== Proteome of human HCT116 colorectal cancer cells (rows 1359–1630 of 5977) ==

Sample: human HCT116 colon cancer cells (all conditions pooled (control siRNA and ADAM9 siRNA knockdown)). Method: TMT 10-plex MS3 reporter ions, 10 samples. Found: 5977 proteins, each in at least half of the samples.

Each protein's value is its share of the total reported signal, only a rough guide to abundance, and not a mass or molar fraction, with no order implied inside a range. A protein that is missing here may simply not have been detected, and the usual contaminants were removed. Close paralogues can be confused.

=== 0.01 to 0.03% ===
  ABCD3, ATP-binding cassette sub-family D member 3
  ABCF2, ATP-binding cassette sub-family F member 2
  ACAD9, Complex I assembly factor ACAD9, mitochondrial
  AIMP2, Aminoacyl tRNA synthase complex-interacting multifunctional protein 2
  AK4, Adenylate kinase 4, mitochondrial
  AKR1B1, Aldo-keto reductase family 1 member B1
  ALCAM, CD166 antigen
  ALYREF, Aly/REF export factor
  ARL1, ADP-ribosylation factor-like protein 1
  ARL3, ADP-ribosylation factor-like protein 3
  ARPC4, Actin-related protein 2/3 complex subunit 4
  ASCC3, Activating signal cointegrator 1 complex subunit 3
  ASL, Argininosuccinate lyase
  ATP1B1, Sodium/potassium-transporting ATPase subunit beta-1
  ATP5IF1, ATPase inhibitor, mitochondrial
  ATP6V1E1/ATP6V1E2, V-type proton ATPase subunit E 1
  BLVRA, Biliverdin reductase A
  CAB39, Calcium-binding protein 39
  CARM1, Histone-arginine methyltransferase CARM1
  CCDC124, Coiled-coil domain-containing protein 124
  CCDC47, PAT complex subunit CCDC47
  CCDC86, Coiled-coil domain-containing protein 86
  CDK5RAP3, CDK5 regulatory subunit-associated protein 3
  CHAMP1, Chromosome alignment-maintaining phosphoprotein 1
  CHMP1A, Charged multivesicular body protein 1a
  CLIP1, CAP-Gly domain-containing linker protein 1
  CLPP, ATP-dependent Clp protease proteolytic subunit, mitochondrial
  CMSS1, Protein CMSS1
  CNBP, CCHC-type zinc finger nucleic acid binding protein
  COPG2, Coatomer subunit gamma-2
  COPS3, COP9 signalosome complex subunit 3
  COPS6, COP9 signalosome complex subunit 6
  COPS8, COP9 signalosome complex subunit 8
  CORO1B, Coronin-1B
  CPSF3, Cleavage and polyadenylation specificity factor subunit 3
  CRNKL1, Crooked neck-like protein 1
  CSNK2A2, Casein kinase II subunit alpha'
  CSNK2B, Casein kinase II subunit beta
  CSTF3, Cleavage stimulation factor subunit 3
  CTBP2, C-terminal-binding protein 2
  CTH, Cystathionine gamma-lyase
  CTNNBL1, Beta-catenin-like protein 1
  CYB5B, Cytochrome b5 type B
  DBI, Acyl-CoA-binding protein
  DCTN3, Dynactin subunit 3
  DCTN4, Dynactin subunit 4
  DHODH, Dihydroorotate dehydrogenase (quinone), mitochondrial
  DUT, Deoxyuridine 5'-triphosphate nucleotidohydrolase, mitochondrial
  ECHDC1, Ethylmalonyl-CoA decarboxylase
  ECHS1, Enoyl-CoA hydratase, mitochondrial
  EEF1E1, Eukaryotic translation elongation factor 1 epsilon-1
  ELOC, Elongin-C
  EMD, Emerin
  EPS15L1, Epidermal growth factor receptor substrate 15-like 1
  ESF1, ESF1 homolog
  EVPL, Envoplakin
  EXOSC7, Exosome complex component RRP42
  FAF1, FAS-associated factor 1
  FAF2, FAS-associated factor 2
  FAM162A, Protein FAM162A
  FARSA, Phenylalanine--tRNA ligase alpha subunit
  FECH, Ferrochelatase, mitochondrial
  FIP1L1, Pre-mRNA 3'-end-processing factor FIP1
  FKBP2, Peptidyl-prolyl cis-trans isomerase FKBP2
  FTL, Ferritin light chain
  FTO, Alpha-ketoglutarate-dependent dioxygenase FTO
  GAK, Cyclin-G-associated kinase
  GAPVD1, GTPase-activating protein and VPS9 domain-containing protein 1
  GCLM, Glutamate--cysteine ligase regulatory subunit
  GET3, ATPase GET3
  GFUS, GDP-L-fucose synthase
  GIPC1, PDZ domain-containing protein GIPC1
  GLUL, Glutamine synthetase
  GNA11, Guanine nucleotide-binding protein subunit alpha-11
  GPKOW, G-patch domain and KOW motifs-containing protein
  GTPBP10, GTP-binding protein 10
  HACD3, Very-long-chain (3R)-3-hydroxyacyl-CoA dehydratase 3
  HGS, Hepatocyte growth factor-regulated tyrosine kinase substrate
  HMBS, Porphobilinogen deaminase
  HMGA2, High mobility group protein HMGI-C
  HNRNPLL, Heterogeneous nuclear ribonucleoprotein L-like
  IL18, Interleukin-18
  ILKAP, Integrin-linked kinase-associated serine/threonine phosphatase 2C
  IMPA1, Inositol monophosphatase 1
  JPT1, Jupiter microtubule associated homolog 1
  KDM1A, Lysine-specific histone demethylase 1A
  KDM3B, Lysine-specific demethylase 3B
  LGALS3BP, Galectin-3-binding protein
  LMAN1, Protein ERGIC-53
  LSM6, U6 snRNA-associated Sm-like protein LSm6
  LYPLA1, Acyl-protein thioesterase 1
  LYPLA2, Acyl-protein thioesterase 2
  MCMBP, Mini-chromosome maintenance complex-binding protein
  METAP1, Methionine aminopeptidase 1
  MIF, Macrophage migration inhibitory factor
  MKKS, Alternative protein MKKS
  MMUT, Methylmalonyl-CoA mutase, mitochondrial
  MOGS, Mannosyl-oligosaccharide glucosidase
  MRPL1, Large ribosomal subunit protein uL1m
  MRPL15, Large ribosomal subunit protein uL15m
  MRPL38, Large ribosomal subunit protein mL38
  MRPL44, Large ribosomal subunit protein mL44
  MRPL46, Large ribosomal subunit protein mL46
  MRPL48, Large ribosomal subunit protein mL48
  MRPS31, Small ribosomal subunit protein mS31
  MRPS9, Small ribosomal subunit protein uS9m
  MRRF, Ribosome-recycling factor, mitochondrial
  NAA25, N-alpha-acetyltransferase 25, NatB auxiliary subunit
  NAE1, NEDD8-activating enzyme E1 regulatory subunit
  NCAPD2, Condensin complex subunit 1
  NDRG1, Protein NDRG1
  NDUFA10, NADH dehydrogenase [ubiquinone] 1 alpha subcomplex subunit 10, mitochondrial
  NDUFS3, NADH dehydrogenase [ubiquinone] iron-sulfur protein 3, mitochondrial
  NDUFS4, NADH dehydrogenase [ubiquinone] iron-sulfur protein 4, mitochondrial
  NHP2, H/ACA ribonucleoprotein complex subunit 2
  NIT2, Omega-amidase NIT2
  NOL6, Nucleolar protein 6
  NUFIP2, FMR1-interacting protein NUFIP2
  NUP153, Nuclear pore complex protein Nup153
  NUP214, Nuclear pore complex protein Nup214
  NUP35, Nucleoporin NUP35
  NUTF2, Nuclear transport factor 2
  NXF1, Nuclear RNA export factor 1
  OCIAD1, OCIA domain-containing protein 1
  OGFR, Opioid growth factor receptor
  OXSR1, Serine/threonine-protein kinase OSR1
  PDE12, 2',5'-phosphodiesterase 12
  PDHA1, Pyruvate dehydrogenase E1 component subunit alpha, somatic form, mitochondrial
  PDLIM1, PDZ and LIM domain protein 1
  PGM2, Phosphopentomutase
  PHF6, PHD finger protein 6
  PITRM1, Presequence protease, mitochondrial
  PLAA, Phospholipase A-2-activating protein
  PLXNB2, Plexin-B2
  POLR1C, DNA-directed RNA polymerases I and III subunit RPAC1
  POLR1G, DNA-directed RNA polymerase I subunit RPA34
  POLR2A, DNA-directed RNA polymerase II subunit RPB1
  PPAN, Suppressor of SWI4 1 homolog
  PPIF, Peptidyl-prolyl cis-trans isomerase F, mitochondrial
  PPIL1, Peptidyl-prolyl cis-trans isomerase-like 1
  PPP1R10, Serine/threonine-protein phosphatase 1 regulatory subunit 10
  PPP2CB, Serine/threonine-protein phosphatase 2A catalytic subunit beta isoform
  PPP2R4, Serine/threonine-protein phosphatase 2A activator
  PPP6C, Serine/threonine-protein phosphatase 6 catalytic subunit
  PPP6R3, Serine/threonine-protein phosphatase 6 regulatory subunit 3
  PRPF31, U4/U6 small nuclear ribonucleoprotein Prp31
  PTK2, Focal adhesion kinase 1
  PTK7, Inactive tyrosine-protein kinase 7
  PTPN23, Tyrosine-protein phosphatase non-receptor type 23
  RAB3GAP2, Rab3 GTPase-activating protein non-catalytic subunit
  RAB5A, Ras-related protein Rab-5A
  RABGAP1L, Rab GTPase-activating protein 1-like, isoform 10
  RABGGTA, Geranylgeranyl transferase type-2 subunit alpha
  RALB, Ras-related protein Ral-B
  RAP1A, Ras-related protein Rap-1A
  RBM34, RNA-binding protein 34
  REEP5, Receptor expression-enhancing protein 5
  RFC1, Replication factor C subunit 1
  RFC2, Replication factor C subunit 2
  RHEB, GTP-binding protein Rheb
  RPA3, Replication protein A 14 kDa subunit
  RPL37, Large ribosomal subunit protein eL37
  RPL37A, Large ribosomal subunit protein eL43
  RPRD1A, Regulation of nuclear pre-mRNA domain-containing protein 1A
  RPS6KA3, Ribosomal protein S6 kinase alpha-3
  RTCA, RNA 3'-terminal phosphate cyclase
  SACM1L, Phosphatidylinositol-3-phosphatase SAC1
  SARS2, Serine--tRNA ligase, mitochondrial
  SDAD1, Protein SDA1 homolog
  SDHB, Succinate dehydrogenase [ubiquinone] iron-sulfur subunit, mitochondrial
  SEC61A1/SEC61A2, Protein transport protein Sec61 subunit alpha isoform 1
  SLC25A11, Mitochondrial 2-oxoglutarate/malate carrier protein
  SLTM, SAFB-like transcription modulator
  SMARCE1, SWI/SNF-related matrix-associated actin-dependent regulator of chromatin subfamily E member 1
  SMNDC1, Survival of motor neuron-related-splicing factor 30
  SNRPB2, U2 small nuclear ribonucleoprotein B''
  SNW1, SNW domain-containing protein 1
  SNX2, Sorting nexin-2
  SNX6, Sorting nexin-6
  SRPK1, SRSF protein kinase 1
  STAU1, Double-stranded RNA-binding protein Staufen homolog 1
  SUMO1, Small ubiquitin-related modifier 1
  SUPV3L1, ATP-dependent RNA helicase SUPV3L1, mitochondrial
  TLN2, Talin-2
  TMA16, Translation machinery-associated protein 16
  TMED10, Transmembrane emp24 domain-containing protein 10
  TMEM214, Transmembrane protein 214
  TOMM5, Mitochondrial import receptor subunit TOM5 homolog
  TOP2A, DNA topoisomerase 2-alpha
  TOR1AIP1, Torsin-1A-interacting protein 1
  TRMT112, Multifunctional methyltransferase subunit TRM112-like protein
  TSN, Translin
  TUBB6, Tubulin beta-6 chain
  U2AF1/U2AF1L4, Splicing factor U2AF 35 kDa subunit
  UBE3A, Ubiquitin-protein ligase E3A
  UBFD1, Ubiquitin domain-containing protein UBFD1
  UBQLN1, Ubiquilin-1
  UBTF, Nucleolar transcription factor 1
  UQCRH/UQCRHL, Cytochrome b-c1 complex subunit 6, mitochondrial
  USP11, Ubiquitin carboxyl-terminal hydrolase 11
  VAPB, Vesicle-associated membrane protein-associated protein B/C
  VPS26A, Vacuolar protein sorting-associated protein 26A
  WBP11, WW domain-binding protein 11
  WDR3, WD repeat-containing protein 3
  WDR43, WD repeat-containing protein 43
  XRCC4, DNA repair protein XRCC4
  YBX3, Y-box-binding protein 3
  YKT6, Synaptobrevin homolog YKT6
  YME1L1, ATP-dependent zinc metalloprotease YME1L1
  ZC3H14, Zinc finger CCCH domain-containing protein 14
  ZNF207, BUB3-interacting and GLEBS motif-containing protein ZNF207
  ZPR1, Zinc finger protein ZPR1
  ZRANB2, Zinc finger Ran-binding domain-containing protein 2

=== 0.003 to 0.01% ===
  ACADSB, Short/branched chain specific acyl-CoA dehydrogenase, mitochondrial
  AKR7A2, Aflatoxin B1 aldehyde reductase member 2
  AP2A2, AP-2 complex subunit alpha-2
  ARFIP1, Arfaptin-1
  ARHGAP29, Rho GTPase-activating protein 29
  BAIAP2L1, BAR/IMD domain-containing adapter protein 2-like 1
  CFAP20, Cilia- and flagella-associated protein 20
  CISD2, CDGSH iron-sulfur domain-containing protein 2
  CPD, Carboxypeptidase D
  DDX39A, ATP-dependent RNA helicase DDX39A
  DHX16, Pre-mRNA-splicing factor ATP-dependent RNA helicase DHX16
  DNTTIP2, Deoxynucleotidyltransferase terminal-interacting protein 2
  DPYSL5, Dihydropyrimidinase-related protein 5
  ECH1, Delta(3,5)-Delta(2,4)-dienoyl-CoA isomerase, mitochondrial
  EIF1B, Eukaryotic translation initiation factor 1b
  GRWD1, Glutamate-rich WD repeat-containing protein 1
  HDHD5, Haloacid dehalogenase-like hydrolase domain-containing 5
  HECTD1, E3 ubiquitin-protein ligase HECTD1
  HLA-C, HLA class I histocompatibility antigen, C alpha chain
  HNRNPUL1, Heterogeneous nuclear ribonucleoprotein U-like protein 1
  IGBP1, Immunoglobulin-binding protein 1
  IPO4, Importin-4
  ISG15, Ubiquitin-like protein ISG15
  LBR, Delta(14)-sterol reductase LBR
  LRRC57, Leucine-rich repeat-containing protein 57
  MAT2B, Methionine adenosyltransferase 2 subunit beta
  MRPL45, Large ribosomal subunit protein mL45
  NAPG, Gamma-soluble NSF attachment protein
  NCBP1, Nuclear cap-binding protein subunit 1
  NCLN, BOS complex subunit NCLN
  NDUFA12, NADH dehydrogenase [ubiquinone] 1 alpha subcomplex subunit 12
  NEDD8, Ubiquitin-like protein NEDD8
  NELFB, Negative elongation factor B
  NSDHL, Sterol-4-alpha-carboxylate 3-dehydrogenase, decarboxylating
  NT5E, 5'-nucleotidase
  NUDCD1, NudC domain-containing protein 1
  OXCT1, Succinyl-CoA:3-ketoacid coenzyme A transferase 1, mitochondrial
  PEPD, Xaa-Pro dipeptidase
  PIR, Pirin
  POLDIP2, Polymerase delta-interacting protein 2
  PPP2R2A, Serine/threonine-protein phosphatase 2A 55 kDa regulatory subunit B alpha isoform
  RAB5C, Ras-related protein Rab-5C
  RPS26/RPS26P11, Small ribosomal subunit protein eS26
  RRP15, RRP15-like protein
  SCRN1, Secernin-1
  SEC31A, Protein transport protein Sec31A
  SEPHS1, Selenide, water dikinase 1
  SH3BP1, SH3 domain-binding protein 1
  SLC25A13, Electrogenic aspartate/glutamate antiporter SLC25A13, mitochondrial
  SLC38A2, Sodium-coupled neutral amino acid symporter 2
  SNX9, Sorting nexin-9
  SPR, Sepiapterin reductase
  SPTLC1, Serine palmitoyltransferase 1
  TMEM43, Transmembrane protein 43
  TXLNA, Alpha-taxilin
  UBLCP1, Ubiquitin-like domain-containing CTD phosphatase 1
  UBXN7, UBX domain-containing protein 7
  WDR5, WD repeat-containing protein 5
  ZNF622, Cytoplasmic 60S subunit biogenesis factor ZNF622